# GC-MS metabolite profile of lung from female db/db mice breathing room air

db/db mice lack a functional leptin receptor, so they overeat and become obese and hyperglycaemic at a young age, which makes them a common model of obesity and type 2 diabetes. Whole lungs from young adult females on a C57BL/6 background were collected a day after three hours of room-air exposure in a chamber, perfused free of blood, and analysed by gas chromatography–mass spectrometry.

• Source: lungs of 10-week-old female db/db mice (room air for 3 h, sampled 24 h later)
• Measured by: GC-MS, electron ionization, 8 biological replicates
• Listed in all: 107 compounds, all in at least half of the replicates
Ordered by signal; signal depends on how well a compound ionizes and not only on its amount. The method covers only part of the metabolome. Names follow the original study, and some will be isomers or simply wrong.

Phosphate; Glycine; Lactic acid; Alanine; Glutamic acid; Cholesterol; Glycerol; myo-Inositol; Aspartic acid; Glucose; Ascorbic acid; SM with a 16:0 acyl chain; Serine; Glycerol 3-phosphate; Oleic acid; Citric acid; Urea; Phosphoethanolamine; Pyrophosphate; Glucose 6-phosphate; Xanthine.
Maltose; Uracil; Malic acid; Hypotaurine; Maltotriose; Fructose 6-phosphate; SM 18:1;O2/18:0; DG 16:0_16:0; Ethanolamine; cis-Vaccenic acid; Methylphosphate; Lysine; 3-Hydroxybutyric acid; Pentose phosphate; Mannose; 2-Aminoadipic acid; Ornithine; Asparagine; Inositol 1-phosphate; N-Acetylneuraminic acid; Mannose 6-phosphate.
MG 16:0; Benzoic acid; Dihydrocholesterol; Glycerol 2-phosphate; Adenine; scyllo-Inositol; Campesterol; trans-4-Hydroxyproline; 3-Phosphoglyceric acid; Fumaric acid; Threonic acid; Sarcosine; Cysteine; MG 18:0; 2-Hydroxyglutaric acid; 2-Hydroxybutyric acid; beta-Alanine; Pentadecanoic acid; Fructose; N-Glycolylneuraminic acid; MG 18:1.
2-Aminobutyric acid; Mannose 1-phosphate; Putrescine; Squalene: found in 7 of 8; Methyl palmitate; Xylonic acid; 6-Phosphogluconic acid; 7beta-Hydroxycholesterol; Ribose; Dehydroascorbic acid; 1,5-Anhydroglucitol: found in 7 of 8; GABA; Sorbitol; 5-Hydroxyindoleacetic acid; 3-Hydroxyisobutyric acid; Allantoin; UDP-galactose; Ribose 5-phosphate; N-Acetylglycine; alpha-Tocopherol; Erythronic acid.
Glyceric acid; 7alpha-Hydroxycholesterol; beta-Sitosterol; Gulonolactone; Mannitol; Glucaric acid; Erythritol; N-Acetylglucosamine; N-Acetylaspartic acid; Xylitol; Homoserine; chiro-Inositol; Phosphoenolpyruvic acid; 2-Hydroxyisovaleric acid: found in 7 of 8; Lathosterol; gamma-Glutamylglycine; Sedoheptulose 7-phosphate; Arabitol: found in 7 of 8; Glycylglycine; Orotic acid: found in 6 of 8; Ribulose.
7-Ketocholesterol; S-Methylcysteine.

Glucose sits among the ten strongest signals, as expected for these hyperglycaemic mice. Free phosphate, glycine, lactate and alanine dominate otherwise.